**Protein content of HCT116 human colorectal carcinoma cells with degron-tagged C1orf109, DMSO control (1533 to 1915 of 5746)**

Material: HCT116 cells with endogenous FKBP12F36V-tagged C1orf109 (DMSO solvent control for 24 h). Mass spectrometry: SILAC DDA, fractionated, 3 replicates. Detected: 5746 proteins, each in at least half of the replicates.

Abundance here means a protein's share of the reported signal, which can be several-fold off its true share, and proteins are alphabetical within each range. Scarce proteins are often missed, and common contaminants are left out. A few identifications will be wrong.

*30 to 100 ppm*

| symbol | protein name |
| --- | --- |
| A0A1W2PRB8 | Cofactor required for Sp1 transcriptional activation subunit 6 |
| ABCF1 | ATP-binding cassette sub-family F member 1 |
| ABI1 | Abl interactor 1 |
| ACAA1 | 3-ketoacyl-CoA thiolase, peroxisomal |
| ACAT2 | Acetyl-CoA acetyltransferase, cytosolic |
| ACBD3 | Golgi resident protein GCP60 |
| ACSL4 | Long-chain-fatty-acid--CoA ligase 4 |
| ADAM10 | Disintegrin and metalloproteinase domain-containing protein 10 |
| ADRM1 | Proteasomal ubiquitin receptor ADRM1 |
| AFDN | Afadin |
| AGFG1 | Arf-GAP domain and FG repeat-containing protein 1 |
| AHCTF1 | Protein ELYS |
| AIP | AH receptor-interacting protein |
| AKAP8 | A-kinase anchor protein 8 |
| AP1B1 | AP-1 complex subunit beta-1 |
| AP1M2 | AP-1 complex subunit mu-2 |
| AP3S1 | AP-3 complex subunit sigma-1 |
| APP | Amyloid-beta precursor protein |
| AREG | Amphiregulin |
| ARGLU1 | Arginine and glutamate-rich protein 1 |
| ARHGAP12 | Rho GTPase-activating protein 12 |
| ARHGAP18 | Rho GTPase-activating protein 18 |
| ARHGEF1 | Rho guanine nucleotide exchange factor 1 |
| ARID1A | AT-rich interactive domain-containing protein 1A |
| ARL3 | ADP-ribosylation factor-like protein 3 |
| ARMT1 | Damage-control phosphatase ARMT1 |
| ARPC2 | Actin-related protein 2/3 complex subunit 2 |
| ARPC3 | Actin-related protein 2/3 complex subunit 3 |
| ASAH1 | Acid ceramidase |
| ATAD1 | Outer mitochondrial transmembrane helix translocase |
| ATG16L1 | Autophagy-related protein 16-1 |
| ATL2 | Atlastin-2 |
| ATOX1 | Copper transport protein ATOX1 |
| ATP13A1 | Endoplasmic reticulum transmembrane helix translocase |
| ATP5F1EP2/ATP5F1E | ATP synthase subunit epsilon-like protein, mitochondrial |
| ATXN2 | Ataxin 2 |
| B2M | Beta-2-microglobulin |
| BAZ1A | Bromodomain adjacent to zinc finger domain protein 1A |
| BAZ1B | Tyrosine-protein kinase BAZ1B |
| BCAT2 | Branched-chain-amino-acid aminotransferase, mitochondrial |
| BCL2L13 | Bcl-2-like protein 13 |
| BLVRA | Biliverdin reductase A |
| CARHSP1 | Calcium-regulated heat-stable protein 1 |
| CASK | Peripheral plasma membrane protein CASK |
| CBX1 | Chromobox protein homolog 1 |
| CCDC137 | Coiled-coil domain-containing protein 137 |
| CCDC51 | Mitochondrial potassium channel |
| CD151 | CD151 antigen |
| CD2AP | CD2-associated protein |
| CDC42BPA | Serine/threonine-protein kinase MRCK alpha |
| CDC73 | Parafibromin |
| CDK9 | Cyclin-dependent kinase 9 |
| CEBPZ | CCAAT/enhancer-binding protein zeta |
| CHCHD2/CHCHD2P9 | Coiled-coil-helix-coiled-coil-helix domain-containing protein 2 |
| CHMP1A | Charged multivesicular body protein 1a |
| CHP1 | Calcineurin B homologous protein 1 |
| CIAPIN1 | Anamorsin |
| CISD1 | CDGSH iron-sulfur domain-containing protein 1 |
| CLUH | Clustered mitochondria protein homolog |
| CNBP | CCHC-type zinc finger nucleic acid binding protein |
| COLGALT1 | Procollagen galactosyltransferase 1 |
| COMT | Catechol O-methyltransferase |
| COPS5 | COP9 signalosome complex subunit 5 |
| COPS6 | COP9 signalosome complex subunit 6 |
| COPS7A | COP9 signalosome complex subunit 7a |
| COX20 | Cytochrome c oxidase assembly protein COX20, mitochondrial |
| COX7A2 | Cytochrome c oxidase subunit 7A2, mitochondrial |
| COX7A2L | Cytochrome c oxidase subunit 7A2-like, mitochondrial |
| CPNE1 | Copine-1 |
| CPSF1 | Cleavage and polyadenylation specificity factor subunit 1 |
| CRKL | Crk-like protein |
| CSTF2 | Cleavage stimulation factor subunit 2 |
| CTBP1 | C-terminal-binding protein 1 |
| CTNNBL1 | Beta-catenin-like protein 1 |
| CUL2 | Cullin-2 |
| CUL3 | Cullin-3 |
| CUTA | Protein CutA |
| DAG1 | Dystroglycan 1 |
| DAZAP1 | DAZ-associated protein 1 |
| DBT | Lipoamide acyltransferase component of branched-chain alpha-keto acid dehydrogenase complex, mitochondrial |
| DCAF1 | DDB1- and CUL4-associated factor 1 |
| DCAF13 | DDB1- and CUL4-associated factor 13 |
| DCBLD2 | Discoidin, CUB and LCCL domain-containing protein 2 |
| DCXR | L-xylulose reductase |
| DDX10 | Probable ATP-dependent RNA helicase DDX10 |
| DGLUCY | D-glutamate cyclase, mitochondrial |
| DHCR7 | 7-dehydrocholesterol reductase |
| DHX16 | Pre-mRNA-splicing factor ATP-dependent RNA helicase DHX16 |
| DHX37 | Probable ATP-dependent RNA helicase DHX37 |
| DNAJA3 | DnaJ homolog subfamily A member 3, mitochondrial |
| DNPH1 | 5-hydroxymethyl-dUMP N-hydrolase |
| DYNC1I2 | Cytoplasmic dynein 1 intermediate chain 2 |
| DYNC1LI1 | Cytoplasmic dynein 1 light intermediate chain 1 |
| EIF1 | Eukaryotic translation initiation factor 1 |
| EIF2A | Eukaryotic translation initiation factor 2A |
| EIF2AK2 | Interferon-induced, double-stranded RNA-activated protein kinase |
| EIF3J | Eukaryotic translation initiation factor 3 subunit J |
| EIF4G3 | Eukaryotic translation initiation factor 4 gamma 3 |
| EMG1 | Ribosomal RNA small subunit methyltransferase NEP1 |
| EPB41 | Protein 4.1 |
| EPB41L1 | Band 4.1-like protein 1 |
| EPHX1 | Epoxide hydrolase 1 |
| EPS15L1 | Epidermal growth factor receptor substrate 15-like 1 |
| ERBIN | Erbin |
| ERC1 | ELKS/Rab6-interacting/CAST family member 1 |
| ERGIC1 | Endoplasmic reticulum-Golgi intermediate compartment protein 1 |
| EXOSC4 | Exosome complex component RRP41 |
| FAM136A | Protein FAM136A |
| FAM83H | Protein FAM83H |
| FECH | Ferrochelatase, mitochondrial |
| FIP1L1 | Pre-mRNA 3'-end-processing factor FIP1 |
| FKBP2 | Peptidyl-prolyl cis-trans isomerase FKBP2 |
| FLII | Protein flightless-1 homolog |
| FOXK1 | Forkhead box protein K1 |
| GATAD2A | Transcriptional repressor p66-alpha |
| GBA1 | Lysosomal acid glucosylceramidase |
| GCLM | Glutamate--cysteine ligase regulatory subunit |
| GEMIN5 | Gem-associated protein 5 |
| GIGYF2 | GRB10-interacting GYF protein 2 |
| GNA13 | Guanine nucleotide-binding protein subunit alpha-13 |
| GNB2/GNB4 | Guanine nucleotide-binding protein G(I)/G(S)/G(T) subunit beta-2 |
| GNL1 | Guanine nucleotide-binding protein-like 1 |
| GNL3L | Guanine nucleotide-binding protein-like 3-like protein |
| GNS | N-acetylglucosamine-6-sulfatase |
| GOLGA2 | Golgin subfamily A member 2 |
| GOLGA4 | Golgin subfamily A member 4 |
| GOLM1 | Golgi membrane protein 1 |
| GPRC5A | Retinoic acid-induced protein 3 |
| HADH | Hydroxyacyl-coenzyme A dehydrogenase, mitochondrial |
| HEBP2 | Heme-binding protein 2 |
| HECTD1 | E3 ubiquitin-protein ligase HECTD1 |
| HIBADH | 3-hydroxyisobutyrate dehydrogenase, mitochondrial |
| HLA-B | HLA class I histocompatibility antigen, B alpha chain |
| HLA-C | HLA class I histocompatibility antigen, C alpha chain |
| HM13 | Signal peptide peptidase |
| HMBS | Porphobilinogen deaminase |
| HNRNPLL | Heterogeneous nuclear ribonucleoprotein L-like |
| ILK | Scaffold protein ILK |
| ILKAP | Integrin-linked kinase-associated serine/threonine phosphatase 2C |
| IST1 | IST1 homolog |
| ITGAV | Integrin alpha-V |
| KDM1A | Lysine-specific histone demethylase 1A |
| KIF2A | Kinesin-like protein KIF2A |
| KLC2 | Kinesin light chain 2 |
| KPNA1 | Importin subunit alpha-5 |
| KPNA3 | Importin subunit alpha-4 |
| KPNA4 | Importin subunit alpha-3 |
| LARP4 | La-related protein 4 |
| LARP4B | La-related protein 4B |
| LARP7 | La-related protein 7 |
| LEMD2 | LEM domain-containing protein 2 |
| LLPH | Protein LLP homolog |
| LMAN2 | Vesicular integral-membrane protein VIP36 |
| LPP | Lipoma-preferred partner |
| LRRFIP2 | Leucine-rich repeat flightless-interacting protein 2 |
| LSG1 | Large subunit GTPase 1 homolog |
| LSM4 | U6 snRNA-associated Sm-like protein LSm4 |
| LSM6 | U6 snRNA-associated Sm-like protein LSm6 |
| LSM8 | U6 snRNA-associated Sm-like protein LSm8 |
| LSR | Lipolysis-stimulated lipoprotein receptor |
| LUZP1 | Leucine zipper protein 1 |
| MAGOHB | Protein mago nashi homolog 2 |
| MAP1S | Microtubule-associated protein 1S |
| MBNL1 | Muscleblind-like protein 1 |
| MCMBP | Mini-chromosome maintenance complex-binding protein |
| MGME1 | Mitochondrial genome maintenance exonuclease 1 |
| MIA3 | Transport and Golgi organization protein 1 homolog |
| MIPEP | Mitochondrial intermediate peptidase |
| MIX23 | Protein MIX23 |
| MMS19 | MMS19 nucleotide excision repair protein homolog |
| MOGS | Mannosyl-oligosaccharide glucosidase |
| MPP7 | MAGUK p55 subfamily member 7 |
| MRPL13 | Large ribosomal subunit protein uL13m |
| MRPL16 | Large ribosomal subunit protein uL16m |
| MRPL45 | Large ribosomal subunit protein mL45 |
| MRPL46 | Large ribosomal subunit protein mL46 |
| MRPL47 | Large ribosomal subunit protein uL29m |
| MRPL49 | Large ribosomal subunit protein mL49 |
| MRPL53 | Large ribosomal subunit protein mL53 |
| MRPL58 | Large ribosomal subunit protein mL62 |
| MRPS16 | Small ribosomal subunit protein bS16m |
| MRPS18A | Large ribosomal subunit protein mL66 |
| MRPS2 | Small ribosomal subunit protein uS2m |
| MRPS34 | Small ribosomal subunit protein mS34 |
| MRPS5 | Small ribosomal subunit protein uS5m |
| MRPS6 | Small ribosomal subunit protein bS6m |
| MRPS9 | Small ribosomal subunit protein uS9m |
| MSI2 | RNA-binding protein Musashi homolog 2 |
| MTOR | Serine/threonine-protein kinase mTOR |
| MYDGF | Myeloid-derived growth factor |
| MYO1D | Unconventional myosin-Id |
| NAE1 | NEDD8-activating enzyme E1 regulatory subunit |
| NAPRT | Nicotinate phosphoribosyltransferase |
| NCLN | BOS complex subunit NCLN |
| NDUFA2 | NADH dehydrogenase [ubiquinone] 1 alpha subcomplex subunit 2 |
| NDUFA6 | NADH dehydrogenase [ubiquinone] 1 alpha subcomplex subunit 6 |
| NDUFAF2 | NADH dehydrogenase [ubiquinone] 1 alpha subcomplex assembly factor 2 |
| NDUFB4 | NADH dehydrogenase [ubiquinone] 1 beta subcomplex subunit 4 |
| NDUFB9 | NADH dehydrogenase [ubiquinone] 1 beta subcomplex subunit 9 |
| NDUFS5 | NADH dehydrogenase [ubiquinone] iron-sulfur protein 5 |
| NDUFS8 | NADH dehydrogenase [ubiquinone] iron-sulfur protein 8, mitochondrial |
| NELFB | Negative elongation factor B |
| NFS1 | Cysteine desulfurase |
| NHERF2 | Na(+)/H(+) exchange regulatory cofactor NHE-RF2 |
| NHLRC2 | NHL repeat-containing protein 2 |
| NHP2 | H/ACA ribonucleoprotein complex subunit 2 |
| NIPSNAP2 | Protein NipSnap homolog 2 |
| NMT1 | Glycylpeptide N-tetradecanoyltransferase 1 |
| NOL10 | Nucleolar protein 10 |
| NPTN | Neuroplastin |
| NRDC | Nardilysin |
| NSA2 | Ribosome biogenesis protein NSA2 homolog |
| NSUN5 | 28S rRNA (cytosine-C(5))-methyltransferase |
| NUDCD1 | NudC domain-containing protein 1 |
| NUP107 | Nuclear pore complex protein Nup107 |
| NUP214 | Nuclear pore complex protein Nup214 |
| NUP43 | Nucleoporin Nup43 |
| NUP50 | Nuclear pore complex protein Nup50 |
| OCIAD2 | OCIA domain-containing protein 2 |
| OGT | UDP-N-acetylglucosamine--peptide N-acetylglucosaminyltransferase 110 kDa subunit |
| OSBP | Oxysterol-binding protein 1 |
| OSBPL3 | Oxysterol-binding protein-related protein 3 |
| P4HA1 | Prolyl 4-hydroxylase subunit alpha-1 |
| PACSIN3 | Protein kinase C and casein kinase substrate in neurons protein 3 |
| PAF1 | RNA polymerase II-associated factor 1 homolog |
| PARN | Poly(A)-specific ribonuclease PARN |
| PC | Pyruvate carboxylase, mitochondrial |
| PCYOX1 | Prenylcysteine oxidase 1 |
| PCYT1A | Choline-phosphate cytidylyltransferase A |
| PDCD10 | Programmed cell death protein 10 |
| PDE12 | 2',5'-phosphodiesterase 12 |
| PDHX | Pyruvate dehydrogenase protein X component, mitochondrial |
| PDIA5 | Protein disulfide-isomerase A5 |
| PDLIM5 | PDZ and LIM domain protein 5 |
| PDXK | Pyridoxal kinase |
| PEPD | Xaa-Pro dipeptidase |
| PFDN1 | Prefoldin subunit 1 |
| PFDN4 | Prefoldin subunit 4 |
| PGP | Glycerol-3-phosphate phosphatase |
| PHF6 | PHD finger protein 6 |
| PICALM | Phosphatidylinositol-binding clathrin assembly protein |
| PLOD1 | Procollagen-lysine,2-oxoglutarate 5-dioxygenase 1 |
| PMM2 | Phosphomannomutase 2 |
| POLDIP2 | Polymerase delta-interacting protein 2 |
| POLR1A | DNA-directed RNA polymerase I subunit RPA1 |
| POLR1C | DNA-directed RNA polymerases I and III subunit RPAC1 |
| POLR1G | DNA-directed RNA polymerase I subunit RPA34 |
| PPCS | Phosphopantothenate--cysteine ligase |
| PPIH | Peptidyl-prolyl cis-trans isomerase H |
| PPIL4 | Peptidyl-prolyl cis-trans isomerase-like 4 |
| PPP1R10 | Serine/threonine-protein phosphatase 1 regulatory subunit 10 |
| PPP1R7 | Protein phosphatase 1 regulatory subunit 7 |
| PPP2CA | Serine/threonine-protein phosphatase 2A catalytic subunit alpha isoform |
| PPP2R5D | Serine/threonine-protein phosphatase 2A 56 kDa regulatory subunit delta isoform |
| PPP6R3 | Serine/threonine-protein phosphatase 6 regulatory subunit 3 |
| PRCP | Lysosomal Pro-X carboxypeptidase |
| PRKAR1A | cAMP-dependent protein kinase type I-alpha regulatory subunit |
| PRP4K | Serine/threonine-protein kinase PRP4 homolog |
| PRPF3 | U4/U6 small nuclear ribonucleoprotein Prp3 |
| PRPF31 | U4/U6 small nuclear ribonucleoprotein Prp31 |
| PRPF4 | U4/U6 small nuclear ribonucleoprotein Prp4 |
| PRPS2 | Ribose-phosphate pyrophosphokinase 2 |
| PRPSAP2 | Phosphoribosyl pyrophosphate synthase-associated protein 2 |
| PSMA2 | Proteasome subunit alpha type-2 |
| PSMD10 | 26S proteasome non-ATPase regulatory subunit 10 |
| PSMG1 | Proteasome assembly chaperone 1 |
| PSPH | Phosphoserine phosphatase |
| PTK2 | Focal adhesion kinase 1 |
| PTP4A1 | Protein tyrosine phosphatase type IVA 1 |
| PUM1 | Pumilio homolog 1 |
| PXN | Paxillin |
| RAB35 | Ras-related protein Rab-35 |
| RAB8A | Ras-related protein Rab-8A |
| RAD23A | UV excision repair protein RAD23 homolog A |
| RAE1 | mRNA export factor RAE1 |
| RAP2B | Ras-related protein Rap-2b |
| RBBP7 | Histone-binding protein RBBP7 |
| RBM10 | RNA-binding protein 10 |
| RBM15 | RNA-binding protein 15 |
| RBM34 | RNA-binding protein 34 |
| RCL1 | RNA 3'-terminal phosphate cyclase-like protein |
| RDH11 | Retinol dehydrogenase 11 |
| REPS1 | RalBP1-associated Eps domain-containing protein 1 |
| RETSAT | All-trans-retinol 13,14-reductase |
| RFC5 | Replication factor C subunit 5 |
| RHOG | Rho-related GTP-binding protein RhoG |
| RNF20 | E3 ubiquitin-protein ligase BRE1A |
| RNF40 | E3 ubiquitin-protein ligase BRE1B |
| RNMT | mRNA cap guanine-N(7) methyltransferase |
| RNPS1 | RNA-binding protein with serine-rich domain 1 |
| ROCK1 | Rho-associated protein kinase 1 |
| RPA2 | Replication protein A 32 kDa subunit |
| RPL26L1 | Ribosomal protein uL24-like |
| RPL38 | Large ribosomal subunit protein eL38 |
| RPL7L1 | Ribosomal protein uL30-like |
| RPRD1B | Regulation of nuclear pre-mRNA domain-containing protein 1B |
| RPS27L | Ribosomal protein eS27-like |
| RRP7A | Ribosomal RNA-processing protein 7 homolog A |
| SACM1L | Phosphatidylinositol-3-phosphatase SAC1 |
| SCAMP1 | Secretory carrier-associated membrane protein 1 |
| SCAMP3 | Secretory carrier-associated membrane protein 3 |
| SCARB1 | Scavenger receptor class B member 1 |
| SCPEP1 | Retinoid-inducible serine carboxypeptidase |
| SCRN1 | Secernin-1 |
| SDC4 | Syndecan-4 |
| SEC23A | Protein transport protein Sec23A |
| SEC23B | Protein transport protein Sec23B |
| SEC24B | Protein transport protein Sec24B |
| SH3BP1 | SH3 domain-binding protein 1 |
| SH3GL1 | Endophilin-A2 |
| SH3GLB1 | Endophilin-B1 |
| SIN3A | Paired amphipathic helix protein Sin3a |
| SLC25A11 | Mitochondrial 2-oxoglutarate/malate carrier protein |
| SLC25A12 | Electrogenic aspartate/glutamate antiporter SLC25A12, mitochondrial |
| SLK | STE20-like serine/threonine-protein kinase |
| SMAP | Small acidic protein |
| SMARCA4 | SWI/SNF-related matrix-associated actin-dependent regulator of chromatin subfamily A member 4 |
| SMARCD2 | SWI/SNF-related matrix-associated actin-dependent regulator of chromatin subfamily D member 2 |
| SMARCE1 | SWI/SNF-related matrix-associated actin-dependent regulator of chromatin subfamily E member 1 |
| SMNDC1 | Survival of motor neuron-related-splicing factor 30 |
| SMS | Spermine synthase |
| SNAP23 | Synaptosomal-associated protein 23 |
| SNRNP40 | U5 small nuclear ribonucleoprotein 40 kDa protein |
| SNRPC | U1 small nuclear ribonucleoprotein C |
| SNRPD1 | Small nuclear ribonucleoprotein Sm D1 |
| SPATS2 | Spermatogenesis-associated serine-rich protein 2 |
| SPCS2 | Signal peptidase complex subunit 2 |
| SPRY4 | Protein sprouty homolog 4 |
| ST14 | Suppressor of tumorigenicity 14 protein |
| STRN3 | Striatin-3 |
| STUB1 | E3 ubiquitin-protein ligase CHIP |
| STX12 | Syntaxin-12 |
| STX7 | Syntaxin-7 |
| STXBP2 | Syntaxin-binding protein 2 |
| SUSD2 | Sushi domain-containing protein 2 |
| SYMPK | Symplekin |
| SYNJ2BP | Synaptojanin-2-binding protein |
| TBCB | Tubulin-folding cofactor B |
| TBCE | Tubulin-specific chaperone E |
| TERF2 | Telomeric repeat-binding factor 2 |
| TERF2IP | Telomeric repeat-binding factor 2-interacting protein 1 |
| TIAL1 | Nucleolysin TIAR |
| TIMM50 | Mitochondrial import inner membrane translocase subunit TIM50 |
| TIMM9 | Mitochondrial import inner membrane translocase subunit Tim9 |
| TJP3 | Tight junction protein ZO-3 |
| TM9SF2 | Transmembrane 9 superfamily member 2 |
| TMEM109 | Voltage-gated monoatomic cation channel TMEM109 |
| TMEM43 | Transmembrane protein 43 |
| TOMM34 | Mitochondrial import receptor subunit TOM34 |
| TOMM5 | Mitochondrial import receptor subunit TOM5 homolog |
| TOP2A | DNA topoisomerase 2-alpha |
| TPM1 | Tropomyosin 1 |
| TRIP12 | E3 ubiquitin-protein ligase TRIP12 |
| TRUB1 | Pseudouridylate synthase TRUB1 |
| TSNAX | Translin-associated protein X |
| TSR1 | Pre-rRNA-processing protein TSR1 homolog |
| TST | Thiosulfate sulfurtransferase |
| TSTD1 | Thiosulfate:glutathione sulfurtransferase |
| TTC1 | Tetratricopeptide repeat protein 1 |
| TWF1 | Twinfilin-1 |
| TXNDC17 | Thioredoxin domain-containing protein 17 |
| TYMP | Thymidine phosphorylase |
| UACA | Uveal autoantigen with coiled-coil domains and ankyrin repeats |
| UBE2Z | Ubiquitin-conjugating enzyme E2 Z |
| UBTF | Nucleolar transcription factor 1 |
| UBXN1 | UBX domain-containing protein 1 |
| UBXN7 | UBX domain-containing protein 7 |
| UFL1 | E3 UFM1-protein ligase 1 |
| UQCR10 | Cytochrome b-c1 complex subunit 9 |
| UTP20 | Small subunit processome component 20 homolog |
| UTP6 | U3 small nucleolar RNA-associated protein 6 homolog |
| VAMP8 | Vesicle-associated membrane protein 8 |
| VBP1 | Prefoldin subunit 3 |
| VPS13C | Intermembrane lipid transfer protein VPS13C |
| VPS26A | Vacuolar protein sorting-associated protein 26A |
| VRK1 | Serine/threonine-protein kinase VRK1 |
| WDR74 | WD repeat-containing protein 74 |
| XPNPEP1 | Xaa-Pro aminopeptidase 1 |
| YARS2 | Tyrosine--tRNA ligase, mitochondrial |
| ZC3H11A | Zinc finger CCCH domain-containing protein 11A |
| ZNF185 | Zinc finger protein 185 |
| ZNF622 | Cytoplasmic 60S subunit biogenesis factor ZNF622 |
| ZNF638 | Zinc finger protein 638 |